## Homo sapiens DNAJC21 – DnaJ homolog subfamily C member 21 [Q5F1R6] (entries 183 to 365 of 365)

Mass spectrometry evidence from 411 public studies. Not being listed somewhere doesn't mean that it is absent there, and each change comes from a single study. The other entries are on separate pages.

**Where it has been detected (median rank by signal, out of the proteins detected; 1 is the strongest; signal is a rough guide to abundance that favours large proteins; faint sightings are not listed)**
SIG-M5 cells | no. 3800 of 5800 (1 study)
SH-SY5Y cells | no. 4900 of 9400 (5 studies, 4600 to 5800)
iPSC-derived neuronal cells | no. 4400 of 7600 (1 study)
SK-MEL-28 cells | no. 5200 of 11000 (1 study)
MEL202 R625G-DEG cells | no. 4500 of 7900 (1 study)
brain endothelial cells | no. 4600 of 8500 (1 study)
T24 cells | no. 4400 of 7700 (2 studies, 3900 to 5000)
SET-2 cells | no. 3900 of 5900 (1 study)
A549-ACE2 cells | no. 4000 of 6300 (1 study)
cultured cancer cells | no. 4600 of 8300 (1 study)
MCF-7 cells | no. 4500 of 7800 (11 studies, middle half 3300 to 4700)
pluripotent stem cells | no. 3800 of 5600 (1 study)
iPSC-derived neurons | no. 4100 of 6300 (2 studies, 3100 to 5000)
peripheral blood mononuclear cells | no. 4000 of 6300 (1 study)
HepG2 cells | no. 4600 of 7900 (6 studies, 3300 to 5600)
metastatic pancreatic ductal adenocarcinoma tumor | no. 4300 of 7000 (1 study)
UT-7 cells | no. 3900 of 5900 (1 study)
Mast97 cells | no. 4800 of 8700 (1 study)
A-498 cells | no. 4400 of 7400 (1 study)
MAST109 cells | no. 4800 of 8700 (1 study)
BJ-5ta cells | no. 4100 of 6400 (1 study)
KG-1 cells | no. 4000 of 6000 (1 study)
tumor | no. 4100 of 6200 (1 study)
stem cell-derived cerebral organoids | no. 3800 of 5600 (1 study)
A549 cells (Homo sapiens with Simian adenovirus Y25 with Severe acute respiratory syndrome coronavirus 2) | no. 4100 of 6400 (1 study)
giant cell tumor of bone cells | no. 4300 of 7000 (1 study)
NCI-H23 cells | no. 4000 of 6100 (2 studies, 2400 to 5700)
proximal tubular epithelial cells | no. 4100 of 6400 (1 study)
HaCaT cells | no. 4800 of 8400 (3 studies, 2900 to 5300)
valve interstitial cells | no. 4500 of 7600 (1 study)
SD-1 cells | no. 3900 of 5700 (1 study)
testis | no. 4000 of 5700 (1 study)
OCI-AML5 cells | no. 4000 of 5900 (1 study)
kidney endothelial cells | no. 4800 of 8500 (1 study)
A549 cells (Homo sapiens with Influenza A virus) | no. 4900 of 8800 (2 studies, 4900 to 5000)
LNCaP AI cells | no. 4300 of 6700 (1 study)
HT-1080 cells | no. 4900 of 8500 (2 studies, 4800 to 5000)
EOL-1 cells | no. 4000 of 5900 (1 study)
CD34+ hematopoietic stem/progenitor cells | no. 4400 of 7000 (1 study)
LM2 cells | no. 4500 of 7400 (1 study)
HUVEC | no. 4900 of 8500 (3 studies, 3400 to 5100)
IMR-90 cells | no. 4600 of 7500 (1 study)
osteosarcoma cells | no. 4500 of 7100 (1 study)
leukemic stem/progenitor cells | no. 4700 of 7800 (1 study)
mobilized peripheral blood CD34+ cells | no. 4900 of 8300 (1 study)
choroid plexus organoids | no. 4200 of 6300 (1 study)
BE(2)-C cells | no. 4600 of 7400 (1 study)
osteoblasts | no. 4500 of 7100 (1 study)
MCF10A cells | no. 4900 of 8400 (2 studies, 4300 to 5500)
A2780 cells | no. 4700 of 7600 (2 studies, 4600 to 4700)
aortic endothelial cells | no. 5000 of 8600 (1 study)
NCI-H2030 cells | no. 4200 of 6200 (1 study)
HMC3 cells | no. 4900 of 8200 (1 study)
SK-N-BE(2) cells | no. 4700 of 7600 (1 study)
lung endothelial cells | no. 5000 of 8500 (1 study)
MEG-01 cells | no. 4600 of 7400 (1 study)
liver endothelial cells | no. 5000 of 8400 (1 study)
HFFF2 cells (Homo sapiens with Human betaherpesvirus 5) | no. 4500 of 6800 (1 study)
cancer-associated fibroblasts | no. 4500 of 6700 (2 studies, 4400 to 4600)
LNCaP cells | no. 4700 of 7400 (2 studies, 3800 to 5700)
PSN1 cells | no. 5200 of 8900 (1 study)
fibroblasts (Homo sapiens with Human betaherpesvirus 5) | no. 4600 of 6900 (1 study)
A549 cells | no. 4800 of 7400 (14 studies, middle half 3900 to 5100)
MFM223 and MDA-MB-231 cells | no. 4600 of 6900 (1 study)
pancreatic islets | no. 4600 of 6900 (1 study)
SK-MEL-147 cells | no. 5000 of 8000 (1 study)
H441 cells | no. 4900 of 7700 (2 studies, 4800 to 5000)
Hep3B2.1-7 cells | no. 4500 of 6600 (1 study)
OV81.2 cells | no. 4800 of 7200 (1 study)
SNU-423 cells | no. 4600 of 6600 (1 study)
liver metastasis | no. 4700 of 7000 (1 study)
cardiac endothelial cells | no. 5200 of 8400 (1 study)
HMy2.C1R cells | no. 5000 of 7700 (1 study)
WM239A cells | no. 4800 of 7100 (1 study)
pancreatic neuroendocrine neoplasm | no. 4700 of 7000 (1 study)
colon organoids | no. 4900 of 7500 (1 study)
LPS141 cells | no. 5200 of 8200 (1 study)
SW1463 cells | no. 5300 of 8600 (1 study)
kidney tubulointerstitium | no. 4700 of 6800 (1 study)
ARPE-19 cells | no. 5200 of 8300 (1 study)
gastric cancer cell lines | no. 5000 of 7500 (1 study)
breast | no. 4900 of 7300 (1 study)
blood outgrowth endothelial cells | no. 5300 of 8300 (1 study)
EBC-1 cells | no. 4900 of 7100 (1 study)
microglia | no. 5000 of 7200 (1 study)
Merkel cell carcinoma xenograft tumor (Homo sapiens with Mus musculus) | no. 6100 of 11000 (1 study)
COR-L24 cells | no. 5500 of 8500 (1 study)
lung | no. 6000 of 9800 (2 studies, 5400 to 6500)
iPSC-derived retinal pigment epithelium | no. 5300 of 7600 (1 study)
endothelial colony forming cells | no. 5600 of 8300 (1 study)
NCI-H660 cells | no. 6600 of 9500 (1 study)
colorectal tumor | no. 6900 of 10000 (1 study)

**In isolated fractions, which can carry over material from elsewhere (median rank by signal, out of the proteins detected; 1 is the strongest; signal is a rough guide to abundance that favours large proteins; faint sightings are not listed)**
Huh7 cells, cytoplasm | no. 1400 of 5700 (1 study)
HEK293F cells, cytoplasm | no. 1600 of 5700 (1 study)
fibroblasts, cytosol | no. 1700 of 6100 (1 study)
fibroblasts, cytosol (Homo sapiens with Murine respirovirus) | no. 1700 of 5900 (1 study)

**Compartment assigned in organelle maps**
cytosol, including cytoskeleton | HCC827 cells, MCF7 cells, NCI-H322 cells

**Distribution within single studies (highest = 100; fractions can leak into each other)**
HCC70 cells 100, HCC1954 cells 86, SK-BR-3 cells 79, HCC1937 cells 75, down to LCC2 cells 52
MDA-MB-157 cells 100, HCC1419 cells 92, BT-20 cells 85, CAL-51 cells 81, down to HCC38 cells 49
OCI-AML3 cells 100, PLB-985 cells 87, NB4 cells 69, PL-21 cells 66, down to MM6 cells 24
K562 cells 100, A431 cells 78, NCI-H1975 cells 72, NCI-H2030 cells 57, down to SK-MEL-2 cells 13
HPAC cells 100, PANC-1 cells 74, AsPC-1 cells 65, Panc 10.05 cells 42, down to SW1990 cells 4
fractions of HEK293T cells: whole 100, microsomes 78, REEP5-positive ER membrane vesicles 38

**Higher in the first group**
EBV infection (2 days) vs uninfected [primary B cells isolated from human peripheral blood and cultured]: 1.5x (n=3)
EBV infection (4 days) vs uninfected [primary B cells isolated from human peripheral blood and cultured]: 2x (n=3)
EBV infection (7 days) vs uninfected [primary B cells isolated from human peripheral blood and cultured]: 2x (n=3)
EBV infection (14 days) vs uninfected [primary B cells isolated from human peripheral blood and cultured]: 1.7x (n=3)
EBV infection (28 days) vs uninfected [primary B cells isolated from human peripheral blood and cultured]: 1.7x (n=3)
MG132 vs DMSO in complete medium [human HEK293T cells]: 1.6x (n=4)
25 µM mitragynine (24 h) vs DMSO vehicle [human HT-29 colorectal adenocarcinoma cells]: 2.6x (n=5)
50 µM mitragynine (24 h) vs DMSO vehicle [human HT-29 colorectal adenocarcinoma cells]: 2.2x (n=5)
hepatocellular carcinoma tumor vs adjacent non-tumor tissue [liver tissue from patients with hepatocellular carcinoma]: 1.6x (n=124)
squamous cell carcinoma vs adenocarcinoma [early-stage non-small cell lung cancer tumours]: 1.3x (n=32)
STARD7 shRNA knockdown vs control shRNA [human MCF7 breast cancer cells]: 1.7x (n=3)
long-term estrogen-deprived (LTED) vs parental, both serum-starved and unstimulated [human MCF7 breast cancer cells]: 1.6x (n=3)
3 nM carfilzomib (16 h) vs DMSO [human OPM2 multiple myeloma cells]: 1.3x (n=3)
SW620 vs SW480 cells [human SW620 colorectal adenocarcinoma cells vs human SW480 colorectal adenocarcinoma cells]: 1.5x (n=3)

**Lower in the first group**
cortical organoids (IDMA medium) vs undifferentiated iPSCs [10-week cortical organoids differentiated from human induced pluripotent stem cells vs human induced pluripotent stem cells (UCLiOO017-A-1 line)]: quantified only in iPSC (n=3)
14 days of differentiation (PBS) vs undifferentiated [human neural stem cells differentiated in culture for 14 days vs human neural stem cells in culture]: 1.9x (n=3)
gefitinib-resistant HCC827/GR vs parental HCC827 [human HCC827 lung adenocarcinoma cells]: 1.7x (n=3)
TGFB1 (10 ng/mL, 48 h) vs untreated [human HCCLM3 hepatocellular carcinoma cells]: quantified only in untreated (n=3)
indisulam (24 h) vs DMSO [human HCT116 cells]: 1.8x (n=6)
AAV5 triple transfection (72 h) vs mock transfection [human FreeStyle 293-F (HEK293) suspension cells]: 1.6x (n=3)
hypoxia (1% O2, 1 week) vs normoxia (21% O2) [human HEK293 wild-type cells]: 1.5x (n=3)
chronic heat stress 39 °C for 1 day vs 37 °C, wild type [human HEK293T cells]: 1.5x (n=3)
cysteine-free medium vs complete medium (24 h) [human HEK293T cells]: 1.7x (n=4)
narciclasine (24 h) vs DMSO [human HMC3 microglial cells]: 2.6x (n=3)
Ngn2-induced neurons (18 days) vs hiPSCs [human hiPSC-derived Ngn2-induced neurons vs human hiPSCs]: 2.8x (n=2)
day 1 vs day 0 of neuronal differentiation [H9 human embryonic stem cells differentiating into induced neurons by NGN2 induction]: 1.4x (n=2)
day 2 vs day 0 of neuronal differentiation [H9 human embryonic stem cells differentiating into induced neurons by NGN2 induction]: 1.5x (n=2)
day 4 vs day 0 of neuronal differentiation [H9 human embryonic stem cells differentiating into induced neurons by NGN2 induction]: 1.6x (n=2)
day 6 vs day 0 of neuronal differentiation [H9 human embryonic stem cells differentiating into induced neurons by NGN2 induction]: 2.2x (n=2); this study has 3 more such comparisons
day 7 of neuronal induction vs undifferentiated iPSCs [human iPSC-derived cells carrying doxycycline-inducible NGN2, cultured feeder-free]: quantified only in iPSC (n=3)
day 60 vs day 5 of maturation, cTnC D65A mutant [human iPSC-derived cardiomyocytes]: 3.7x (n=3)
day 7 of neuronal differentiation vs undifferentiated iPSCs [human KOLF2.1J iPSCs differentiated into neurons in culture]: 3.6x (n=5)
day 10 of neuronal differentiation vs undifferentiated iPSCs [human KOLF2.1J iPSCs differentiated into neurons in culture]: 3.5x (n=5)
day 14 of neuronal differentiation vs undifferentiated iPSCs [human KOLF2.1J iPSCs differentiated into neurons in culture]: 8.5x (n=5)
day 21 of neuronal differentiation vs undifferentiated iPSCs [human KOLF2.1J iPSCs differentiated into neurons in culture]: 3.9x (n=5)
day 28 of neuronal differentiation vs undifferentiated iPSCs [human KOLF2.1J iPSCs differentiated into neurons in culture]: 4.8x (n=5)
day 5 vs day 0 of doxycycline-induced NGN3 differentiation [human NGN3-inducible iPSC-derived neurons (NGN3m line) differentiated in culture]: 1.8x (n=3)
day 7 of differentiation vs day 0 iPSCs [human Ff-I01 iPSCs differentiated into hepatocyte-like cells in 2D culture]: 1.4x (n=3)
day 13 of differentiation vs day 0 iPSCs [human Ff-I01 iPSCs differentiated into hepatocyte-like cells in 2D culture]: 1.6x (n=3)
day 17 of differentiation vs day 0 iPSCs [human Ff-I01 iPSCs differentiated into hepatocyte-like cells in 2D culture]: 2.5x (n=2)
day 21 of differentiation vs day 0 iPSCs [human Ff-I01 iPSCs differentiated into hepatocyte-like cells in 2D culture]: 1.8x (n=3)
palbociclib (7 days) vs DMSO, in serum-containing medium [human MDA-MB-231 breast cancer cells]: 1.4x (n=2)
RMC-7977 (168 h) vs DMSO [human PANC-1 pancreatic cancer cells]: 1.5x (n=3)
5 uM brequinar (24 h) vs DMSO [human PaTu-8902 pancreatic cancer cells]: 1.3x (n=3)
500 nM brequinar (7 days) vs DMSO [human PaTu-8902 pancreatic cancer cells]: 2.3x (n=3)
5 uM brequinar (7 days) vs DMSO [human PaTu-8902 pancreatic cancer cells]: 3.9x (n=3)
day 3 vs day 0 of neuronal induction, 2D culture [human ReNcell neural stem cells differentiated into neurons]: 1.7x (n=2)
day 8 vs day 0 of neuronal induction, 2D culture [human ReNcell neural stem cells differentiated into neurons]: 2.3x (n=2)
day 18 vs day 0 of neuronal induction, 2D culture [human ReNcell neural stem cells differentiated into neurons]: 2.3x (n=2)
day 3 vs day 0 of neuronal induction, 3D culture [human ReNcell neural stem cells differentiated into neurons]: 1.4x (n=2); this study has 2 more such comparisons
PMA-differentiated M0 macrophages vs undifferentiated THP-1 monocytes [PMA-differentiated human THP-1 macrophages vs human THP-1 cells]: 1.7x (n=3)

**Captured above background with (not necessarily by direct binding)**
HA-EDEM2 pull-down vs empty vector pull-down [anti-HA pull-downs from human A375 melanoma cells]: 4.3x (n=3)
RAF1 catalytic domain-TurboID vs GFP-TurboID, both in full medium [streptavidin pull-downs of biotinylated proteins from human cells with doxycycline-inducible TurboID fusions]: 2.4x (n=3)
RAF1 catalytic domain-TurboID vs GFP-TurboID, both serum starved for 20 h [streptavidin pull-downs of biotinylated proteins from human cells with doxycycline-inducible TurboID fusions]: 2.4x (n=3)
RAF1 catalytic domain-TurboID vs GFP-TurboID, both amino acid starved for 30 min [streptavidin pull-downs of biotinylated proteins from human cells with doxycycline-inducible TurboID fusions]: 2.6x (n=3)
45S rRNA FISH+ labeling vs control [streptavidin pull-downs of biotinylated proteins from fixed human cultured cells]: quantified only in 45S rRNA FISH+ (n=3)
anti-Protrudin immunoprecipitation vs no-antibody control [immunoprecipitates from DSP-crosslinked human HCT116 cells]: quantified only in Protrudin IP (n=3)
ZCCHC4-GFP pull-down vs GFP alone [anti-GFP pull-downs from human HEK293 cells expressing ZCCHC4-GFP vs anti-GFP pull-downs from human HEK293 cells expressing GFP]: quantified only in ZCCHC4-GFP (n=6)
G73,74A FUBI-eS30-StHA pull-down vs HASt-GFP pull-down [StrepTactin pull-downs from human HEK293 Flp-In T-REx cells]: quantified only in G73,74A mutant (n=3)
wild-type HA-N-MYC pull-down vs control pull-down [anti-HA pull-downs from human HEK293 cells]: 2.1x (n=2)
TurboID-UPF3B wild type vs TurboID control [proximity-labelled proteins in human Flp-In T-REx 293 UPF3B knockout cells]: quantified only in UPF3B wild type (n=3)
APEX2-HspB2 with equimolar HspB3 vs APEX2-NLS control [streptavidin pull-downs of biotinylated proteins from human HEK293T cells]: quantified only in HspB2 + HspB3 equimolar (n=2)
Flag-YTHDC1 pull-down vs empty vector pull-down [anti-FLAG pull-downs from human HEK293T cells]: 3.6x (n=3)
IFNAR2-TurboID vs Lyn11-GFP-TurboID, no IFN-α2 [streptavidin pull-downs of biotinylated proteins from human MRC-5/hTERT lung fibroblasts expressing TurboID fusions]: quantified only in IFNAR2 0 min (n=3)

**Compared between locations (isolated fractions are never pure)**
nucleus vs cytosol, resting cells [Homo sapiens CD4+ T cells]: 2.2x lower (n=3)
membrane/organelle fraction vs cytosol, resting cells [Homo sapiens CD4+ T cells]: 2.2x lower (n=3)
cultured fibroblasts vs cultured keratinocytes [Homo sapiens]: 10x higher (n=5)
HepG2 cells vs PH5CH hepatocytes [Homo sapiens]: 1.8x lower (n=3)
HT-29 cells vs iPSCs [Homo sapiens]: 1.4x higher (n=3)
islets vs exocrine tissue, non-pregnant [Homo sapiens]: 1.8x lower (n=6)

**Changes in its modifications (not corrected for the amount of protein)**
S283 phosphorylation (Q5F1R6): cisplatin for 24 h vs untreated, V5-CT45 cells [human OVCAR5 ovarian cancer cells]: 1.8x lower (n=4)
S370 phosphorylation (Q5F1R6): doxycycline-induced KRAS G12D vs vehicle [human iPSC-derived alveolar epithelial type 2 cells carrying doxycycline-inducible KRAS G12D]: 1.3x higher (n=4)
S370 phosphorylation (Q5F1R6): okadaic acid vs untreated [human retinal pigment epithelial cells]: 1.5x lower (n=3)
S423 phosphorylation (Q5F1R6): monkeypox virus infection (24 h) vs mock [human foreskin fibroblast HFF-1 cells]: 2.6x higher (n=5)
S423 phosphorylation (Q5F1R6): cisplatin for 24 h vs untreated, V5-CT45 cells [human OVCAR5 ovarian cancer cells]: 1.8x lower (n=4)
S430 phosphorylation (Q5F1R6): vvDD-IL2 vaccinia virus infection vs mock [human PANC-1 pancreatic carcinoma cells]: 1.9x higher (n=4)
S511 phosphorylation (Q5F1R6): CT45 siRNA vs control siRNA, untreated [human 59M ovarian cancer cells]: 2.1x lower (n=4)
S511 phosphorylation (Q5F1R6): 10% serum (10 min) vs untreated [human ML-1 cells]: 7.8x higher (n=4)
S511 phosphorylation (Q5F1R6): okadaic acid vs untreated [human retinal pigment epithelial cells]: 2.1x higher (n=3)
S523 phosphorylation (Q5F1R6): HBSS starvation (1 h) vs fed DMEM [human A549 cells]: 3.3x higher (n=6)